# Punicic acid

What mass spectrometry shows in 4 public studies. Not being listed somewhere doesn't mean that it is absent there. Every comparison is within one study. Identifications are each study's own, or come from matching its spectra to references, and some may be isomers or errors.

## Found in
- mother bulb (Corydalis yanhusuo)  1 study
- son bulb (Corydalis yanhusuo)  1 study
- fruit (Eriobotrya japonica)  1 study
- liver (Macaca fascicularis)  1 study
- hepatic portal vein serum (Macaca fascicularis)  1 study
- leaf (Oryza sativa)  1 study